## CAP-Gly domain-containing linker protein 1 (CLIP1), Homo sapiens [P30622] (entries 1 to 295 of 887)

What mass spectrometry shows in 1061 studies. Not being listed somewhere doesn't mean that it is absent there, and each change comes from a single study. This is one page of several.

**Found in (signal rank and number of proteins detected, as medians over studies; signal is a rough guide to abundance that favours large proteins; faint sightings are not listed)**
NCI-H1568 cells: #76 of 7200 (1 study)
foreskin fibroblasts: #98 of 7200 (1 study)
cervical squamous cell carcinoma cells: #110 of 6300 (1 study)
A549-hACE2 cells (Homo sapiens with Severe acute respiratory syndrome coronavirus 2): #160 of 6700 (1 study)
A549-hACE2 cells: #170 of 6700 (1 study)
HCCLM3 cells: #160 of 5800 (1 study)
MRC-5 cells (Homo sapiens with Simian adenovirus Y25 with Severe acute respiratory syndrome coronavirus 2): #170 of 5900 (1 study)
fibroblasts (Homo sapiens with Murine respirovirus): #210 of 7300 (1 study)
MCF7 and T47D cells: #220 of 7400 (1 study)
LM2 cells: #240 of 7400 (1 study)
RERF-LC-KJ cells: #160 of 3300 (1 study)
femoral artery: #180 of 3600 (1 study)
HFFF2 cells (Homo sapiens with Human betaherpesvirus 5): #260 of 6800 (1 study)
mesangial cells: #270 of 6800 (1 study)
K029A cells: #260 of 6600 (1 study)
OVCAR-8 cells: #270 of 6300 (2 studies)
MEL202 R625G-DEG cells: #300 of 7900 (1 study)
HFFF-TERT fibroblasts (Homo sapiens with Human betaherpesvirus 5): #300 of 7000 (2 studies, 220 to 370)
ovarian clear cell carcinoma cells: #280 of 6100 (1 study)
mammary epithelial and breast cancer cell lines: #250 of 4300 (1 study)
HFFF2 cells: #310 of 6700 (1 study)
SNU-423 cells: #310 of 6600 (1 study)
synovial membrane: #320 of 7000 (1 study)
BeWo b30 cells: #250 of 4000 (1 study)
embryoid bodies: #340 of 7200 (1 study)
prefrontal cortex: #390 of 8500 (1 study)
RC-K8 cells: #380 of 7800 (1 study)
hepatocyte-like cells: #250 of 3300 (1 study)
luminal progenitor cells: #340 of 5800 (1 study)
urothelial cells (Homo sapiens with BK polyomavirus): #390 of 7500 (1 study)
osteoblasts: #380 of 7100 (1 study)
ABC-1 cells: #260 of 3300 (1 study)
pleura: #340 of 5500 (1 study)
kidney tubular epithelial cells: #440 of 9200 (1 study)
urothelial cells: #410 of 7500 (1 study)
bone marrow stromal stem cells: #300 of 3700 (1 study)
OCI-Ly1 cells: #440 of 7900 (1 study)
HFFF-TERT fibroblasts (Homo sapiens with Vaccinia virus): #420 of 6900 (2 studies, 200 to 630)
renal proximal tubular epithelial cells (Homo sapiens with BK polyomavirus): #440 of 7500 (1 study)
renal proximal tubular epithelial cells: #440 of 7500 (1 study)
HaCaT cells (Homo sapiens with Human alphaherpesvirus 1): #390 of 5800 (1 study)
1BR3-hTERT cells: #440 of 7400 (1 study)
HFFF-TERT fibroblasts: #430 of 6900 (2 studies, 220 to 650)
fibroblasts (Homo sapiens with human cytomegalovirus): #430 of 6600 (1 study)
SNU-C5 cells (Homo sapiens with Escherichia coli): #510 of 9100 (1 study)
SNU-C5 cells: #490 of 8000 (1 study)
giant cell tumor of bone cells: #470 of 7000 (1 study)
naive pluripotent stem cells: #370 of 4300 (1 study)
HT-29 cells: #520 of 8300 (4 studies, 190 to 3700)
BT-549 cells: #540 of 7000 (3 studies, 230 to 1500)
THP-1 macrophages (Homo sapiens with Vaccinia virus): #560 of 7200 (1 study)
mammary xenograft tumor (Homo sapiens with Mus musculus): #590 of 8100 (1 study)
pancreatic cancer cell lines: #400 of 3500 (1 study)
valve interstitial cells: #590 of 7600 (1 study)
osteosarcoma cells: #600 of 7100 (1 study)
Hep3B2.1-7 cells: #580 of 6600 (1 study)
TIG-3 cells: #590 of 6700 (1 study)
placenta barrier model: #610 of 7000 (1 study)
CD3+ T cells: #410 of 3100 (1 study)
epidermis: #340 of 2100 (2 studies, 270 to 420)
MRC-5 cells: #530 of 4700 (2 studies, 180 to 870)
SK-MEL-28 cells: #800 of 11000 (1 study)
NCI-H929 cells: #710 of 8500 (1 study)
tumor: #640 of 6200 (1 study)
Panc 10.05 cells: #600 of 5500 (1 study)
UPMM3 cells: #470 of 3200 (1 study)
bronchial epithelial cells (Homo sapiens with Severe acute respiratory syndrome-related coronavirus): #620 of 5400 (1 study)
synovial fibroblasts: #540 of 4100 (2 studies, 230 to 840)
KBM-7 cells: #730 of 7500 (1 study)
KM12L4a cells: #640 of 5600 (1 study)
Ewing sarcoma cells: #730 of 7300 (1 study)
blood platelets: #480 of 3200 (3 studies, 220 to 880)
HFFF-TERT fibroblasts (Homo sapiens with human cytomegalovirus): #650 of 5800 (1 study)
UPMM2 cells: #470 of 3000 (1 study)
dental pulp stem cells: #570 of 4400 (1 study)
low-grade serous ovarian carcinoma cell lines: #640 of 5500 (1 study)
decidua: #390 of 1900 (1 study)
bronchial epithelial cells (Homo sapiens with Severe acute respiratory syndrome coronavirus 2): #650 of 5400 (1 study)
cancer cell lines: #740 of 6900 (2 studies, 570 to 920)
Ishikawa cells: #660 of 5400 (2 studies, 590 to 730)
WI-38 cells: #460 of 2500 (1 study)
gingival crevicular fluid (Homo sapiens with microbial community): #450 of 2500 (1 study)
glioblastoma cells: #780 of 7200 (3 studies, 420 to 2400)
CHME3 cells: #560 of 3800 (1 study)
hTERT RPE-1 cells: #780 of 7100 (3 studies, 160 to 1700)
AC16 cells (Homo sapiens with Severe acute respiratory syndrome coronavirus 2): #610 of 4400 (1 study)
iPSC-derived neural cells: #840 of 8300 (1 study)
HK-2 cells (Homo sapiens with Severe acute respiratory syndrome coronavirus 2): #610 of 4300 (1 study)
PNT1A cells: #700 of 5300 (1 study)
U-87 MG cells: #840 of 7400 (3 studies, 550 to 2700)
hepatic progenitor cells: #570 of 3400 (1 study)
organotypic epidermis: #800 of 6700 (1 study)
metastatic pancreatic ductal adenocarcinoma tumor: #820 of 7000 (1 study)
pancreatic neuroendocrine neoplasm: #830 of 7000 (1 study)
Huh7 cells (Homo sapiens with MERS coronavirus): #830 of 6900 (1 study)
SW1990 cells: #840 of 7000 (1 study)
SD-1 cells: #790 of 5700 (1 study)
SKOV3-IP1 cells: #840 of 6300 (1 study)
A-498 cells: #770 of 5300 (2 studies, 200 to 1300)
HCA2 fibroblasts: #470 of 2000 (1 study)
endothelial colony forming cells: #970 of 8300 (1 study)
A549 cells (Homo sapiens with Influenza A virus): #890 of 7100 (4 studies, 680 to 1800)
pericytes (Homo sapiens with Severe acute respiratory syndrome coronavirus 2): #860 of 6500 (1 study)
OE19 cells: #610 of 3200 (1 study)
neuroblastoma cells: #420 of 1600 (1 study)
HLE-B3 cells: #730 of 4600 (1 study)
iPSC-derived astrocytes (Homo sapiens with JC polyomavirus): #940 of 7600 (1 study)
retinal pigment epithelium: #920 of 7100 (1 study)
right atrium: #790 of 5200 (2 studies, 460 to 1100)
AsPC-1 cells: #890 of 6700 (1 study)
Patu-T cells: #570 of 2800 (1 study)
esophageal epithelium: #540 of 2500 (1 study)
pancreatic islets: #740 of 4700 (3 studies, 610 to 3100)
kidney tubulointerstitium: #900 of 6800 (1 study)
Hs 578T cells: #820 of 5600 (2 studies, 320 to 1300)
cultured cancer cells: #1000 of 8300 (1 study)
MDA-MB-231-LM2 cells: #820 of 5600 (1 study)
SCC61 cells: #670 of 3300 (1 study)
NALM-6 cells: #1100 of 8100 (1 study)
JJN-3 cells: #1100 of 8400 (1 study)
mesenchymal stem cells: #920 of 6300 (3 studies, 320 to 1400)
nasal mucosa: #740 of 4000 (1 study)
induced neurons: #1000 of 7600 (3 studies, 640 to 3800)
regulatory T cells: #660 of 3100 (1 study)
CA1 region of hippocampus: #860 of 5300 (1 study)
fibroblasts (Homo sapiens with Human betaherpesvirus 5): #980 of 6900 (1 study)
skin-derived mast cells: #760 of 4100 (1 study)
UPMD2 cells: #670 of 3200 (1 study)
iPSC-derived retinal pigment epithelium: #1000 of 7600 (1 study)
liver spheroids: #920 of 5900 (1 study)
A549 cells (Homo sapiens with Influenza B virus): #880 of 5300 (1 study)
A549 cells (Homo sapiens with Severe acute respiratory syndrome coronavirus 2): #770 of 4100 (4 studies, 350 to 1900)
GP2d cells: #950 of 6200 (1 study)
hepatic stellate cells: #970 of 6400 (1 study)
pericytes (Homo sapiens with Human immunodeficiency virus 1 with Severe acute respiratory syndrome coronavirus 2): #980 of 6500 (1 study)
bladder cancer cell lines: #850 of 4900 (1 study)
LNCaP AI cells: #1000 of 6700 (1 study)
1321N1 cells: #1300 of 11000 (1 study)
GAMG cells: #1000 of 7000 (2 studies, 640 to 1400)
heart left ventricle: #920 of 5500 (3 studies, 430 to 1700)
SiHa cells (Homo sapiens with Human papillomavirus type 16): #780 of 3900 (1 study)
midbrain organoids: #990 of 6300 (1 study)
B cells: #880 of 4900 (2 studies, 490 to 1300)
HCT-15 cells: #970 of 5900 (2 studies, 720 to 1200)
HaCaT cells: #880 of 4900 (6 studies, 400 to 3200)
A549 cells (Homo sapiens with Human adenovirus C serotype 5): #950 of 5600 (1 study)
BJ-5ta cells: #1000 of 6400 (1 study)
Huh7 cells (Homo sapiens with SARS coronavirus): #1000 of 6500 (1 study)
hippocampus: #840 of 4200 (3 studies, 800 to 1400)
SU.86.86 cells: #1200 of 7900 (1 study)
LS1034 cells: #1200 of 7900 (1 study)
skin organoid epidermis: #1100 of 7100 (1 study)
iPSC-derived neuronal cells: #1200 of 7600 (1 study)
SiHa cells: #500 of 1400 (1 study)
meibomian gland carcinoma cells: #820 of 3800 (1 study)
LS180 cells: #1400 of 11000 (1 study)
SQ20B cells: #770 of 3200 (1 study)
tumor pericytes: #1000 of 5600 (1 study)
MDA-MB-468 cells: #1100 of 6200 (4 studies, 530 to 1300)
U251 cells: #1000 of 5400 (3 studies, 780 to 2800)
SUM159PT cells: #1000 of 5600 (6 studies, 320 to 3000)
bone marrow mesenchymal stem cells: #1000 of 5500 (2 studies, 440 to 1600)
A549 cells: #1100 of 6200 (28 studies, middle half 610 to 1800)
right atrial appendage: #880 of 3900 (1 study)
KM12 cells: #1000 of 5500 (2 studies, 660 to 1400)
soleus muscle: #970 of 4700 (2 studies, 890 to 1000)
BxPC-3 cells: #830 of 3400 (2 studies)
GSC456 glioblastoma stem cells: #1200 of 7000 (1 study)
conventional CD4+ T cells: #780 of 3000 (1 study)
MD55A3 cells: #1300 of 7700 (1 study)
liver sinusoidal endothelial cells: #1200 of 6800 (1 study)
dorsolateral prefrontal cortex: #780 of 2800 (1 study)
left atrium: #1100 of 5300 (1 study)
aortic smooth muscle cells: #1100 of 5300 (1 study)
MDA-MB-231 cells: #1000 of 4700 (34 studies, middle half 800 to 1800)
A1847 cells: #980 of 4400 (1 study)
bone marrow plasma cells: #980 of 4400 (2 studies, 780 to 1200)
RKO cells: #1100 of 5900 (7 studies, 120 to 2900)
dermal microvascular endothelial cells: #1200 of 6700 (2 studies, 300 to 2100)
SaOS-2 cells: #1300 of 7000 (1 study)
cortical organoids: #1100 of 4900 (3 studies, 810 to 1900)
Calu-3 cells (Homo sapiens with Severe acute respiratory syndrome coronavirus 2): #1300 of 7400 (3 studies, 540 to 2900)
LS174T cells: #1200 of 6000 (1 study)
colorectal cancer organoids: #1200 of 6200 (3 studies, 790 to 1400)
OCI-AML3 cells: #1200 of 6000 (1 study)
cancer-associated fibroblasts: #1300 of 6700 (2 studies, 430 to 2100)
OECM-1 cells: #1300 of 6700 (1 study)
T2 cells: #1100 of 4700 (1 study)
myoblasts (Homo sapiens with Zika virus): #900 of 3300 (1 study)
SKM-1 cells: #1200 of 6000 (1 study)
PANC-1 and stellate cell co-culture: #740 of 2200 (1 study)
stratum corneum: #940 of 3500 (1 study)
myoblasts: #920 of 3400 (1 study)
platelets: #920 of 3300 (6 studies, 660 to 1500)
epithelial cells: #860 of 2900 (1 study)
dermal lymphatic endothelial cells: #1100 of 4600 (1 study)
pericytes: #1300 of 6500 (1 study)
OCI-AML5 cells: #1200 of 5900 (1 study)
SK-OV-3 cells: #1000 of 3900 (5 studies, 350 to 1400)
BT-20 cells: #1300 of 6000 (2 studies, 210 to 2300)
EOL-1 cells: #1200 of 5900 (1 study)
CD4+CCR6+ T cells: #1200 of 5000 (1 study)
MIA PaCa-2 cells: #1200 of 5600 (10 studies, middle half 760 to 1600)
ACHN cells: #960 of 3400 (1 study)
RPE1 cells: #1000 of 3800 (4 studies, 570 to 1600)
brain organoids (Homo sapiens with Oropouche virus): #1200 of 5200 (1 study)
MM6 cells: #1300 of 5900 (1 study)
myotubes: #1100 of 4800 (1 study)
Huh7 cells (Homo sapiens with Severe acute respiratory syndrome coronavirus 2): #1300 of 5900 (2 studies, 820 to 1700)
coronary artery smooth muscle cells: #1000 of 3600 (2 studies, 900 to 1100)
TEX cells: #1400 of 6800 (1 study)
sperm: #1200 of 5000 (3 studies, 870 to 5500)
bile duct: #1100 of 4600 (1 study)
colon submucosa/wall: #920 of 3000 (1 study)
macrophages: #1000 of 3900 (1 study)
HFF-1 cells (Homo sapiens with Human betaherpesvirus 5): #1200 of 5100 (1 study)
motor cortex: #930 of 3000 (1 study)
RS4;11 cells: #1300 of 5800 (1 study)
outer foreskin: #410 of 600 (1 study)
pancreatic stellate cells: #870 of 2600 (2 studies, 590 to 1100)
fibroblasts: #1400 of 6800 (5 studies, 220 to 3300)
pancreatic tumor: #1500 of 8200 (2 studies, 1400 to 1700)
WM239A cells: #1400 of 7200 (1 study)
induced regulatory T cells: #1000 of 3500 (1 study)
perirhinal cortex: #1200 of 4900 (1 study)
endothelial cells: #1100 of 4300 (1 study)
ARPE-19 cells: #1400 of 6600 (2 studies, 320 to 2500)
bronchial epithelial cells: #1000 of 3700 (3 studies, 710 to 1100)
Panc-1 cells: #1300 of 5600 (8 studies, middle half 1000 to 1900)
right ventricle myocardium: #880 of 2600 (1 study)
LM3 cells: #1300 of 5300 (1 study)
JSQ-3 cells: #990 of 3300 (1 study)
EBC-1 cells: #1200 of 5000 (2 studies, 560 to 1900)
Caco-2 cells (Homo sapiens with Severe acute respiratory syndrome coronavirus 2): #1200 of 5100 (4 studies, 530 to 3000)
Tig120 fibroblasts: #1000 of 3500 (1 study)
trophectoderm stem cells: #970 of 3000 (1 study)
activated CD4+ T cells: #1000 of 3400 (1 study)
hippocampal graft (Homo sapiens with Mus musculus): #1600 of 7600 (1 study)
kidney tubules: #1300 of 5000 (1 study)
NB4 cells: #1400 of 6000 (1 study)
urothelial tumoroids: #1100 of 3800 (1 study)
H226 cells: #1000 of 3100 (1 study)
muscle-tendon tissue: #990 of 3000 (1 study)
CD34+ hematopoietic stem/progenitor cells: #1500 of 7000 (1 study)
22Rv1 cells: #1300 of 5200 (7 studies, 160 to 2100)
skeletal muscle fibers: #850 of 2200 (7 studies, 400 to 1700)
peripheral blood mononuclear cells: #1400 of 6100 (4 studies, 390 to 2500)
bone marrow mesenchymal stromal cells: #1300 of 4800 (2 studies, 720 to 1900)
HEK293 Flp-In cells: #1700 of 8400 (1 study)
COR-L24 cells: #1700 of 8500 (1 study)
urothelial tumor cells: #1100 of 3700 (1 study)
cultured breast cell line: #1600 of 6900 (1 study)
testis: #1200 of 3900 (2 studies, 1100 to 1200)
H1792 cells: #1000 of 2900 (1 study)
SK-BR-3 cells: #1400 of 5700 (2 studies, 1300 to 1500)
esophagus: #1100 of 3400 (5 studies, 450 to 2000)
UT-7 cells: #1400 of 5900 (1 study)
HUVEC-CS cells: #1500 of 5900 (1 study)
SIG-M5 cells: #1500 of 5800 (1 study)
PL-21 cells: #1400 of 5700 (1 study)
choroid plexus organoids: #1500 of 6300 (1 study)
ML-2 cells: #1500 of 5800 (1 study)
iPSC-derived myoblasts: #1400 of 5700 (1 study)
kidney cortex: #1500 of 6200 (1 study)
Mono-Mac-6 cells: #1500 of 6000 (1 study)
honeycomb cyst airway: #1100 of 3500 (1 study)
ACH-3P cells: #990 of 2600 (1 study)
MM.1S cells: #1600 of 6400 (4 studies, 1100 to 3800)
skin fibroblasts: #1200 of 4100 (6 studies, 730 to 1500)
OE33 cells: #1300 of 4600 (2 studies)
KG-1 cells: #1500 of 6000 (1 study)
skeletal muscle: #910 of 2200 (15 studies, middle half 540 to 1000)
SUIT-2.028 cells: #820 of 1700 (1 study)
white matter: #1600 of 6900 (1 study)
MDA-MB-436 cells: #800 of 1600 (1 study)
T47D cells: #1400 of 5200 (4 studies, 640 to 2300)
gastric cancer cell lines: #1700 of 7500 (1 study)
BLM cells: #1700 of 7700 (1 study)
neutrophils: #1100 of 2900 (5 studies, 180 to 2100)
LX-2 cells: #1700 of 7300 (2 studies, 1500 to 1900)
meningioma: #930 of 2100 (1 study)
RCC4 cells: #1600 of 6300 (1 study)
RMG-1 cells: #1000 of 2500 (1 study)
skin: #1200 of 3400 (10 studies, middle half 610 to 1300)
TT cells: #1800 of 8100 (1 study)
trophoblast stem cells: #1500 of 5200 (2 studies, 310 to 2600)
SNU-387 cells: #1600 of 6300 (2 studies, 1200 to 2100)
placental villi: #1200 of 3200 (1 study)
pancreatic cancer cells: #1600 of 6300 (3 studies, 1600 to 1800)
glioma stem cells: #1700 of 7000 (3 studies, 1500 to 3500)
OMM2.5 cells: #1200 of 3400 (1 study)
PC-3 cells: #1700 of 6400 (9 studies, middle half 950 to 2500)
DKFZ-BT66 cells: #1600 of 5700 (1 study)
spleen: #1200 of 3200 (1 study)
DU145 cells: #1700 of 6200 (2 studies, 1100 to 2200)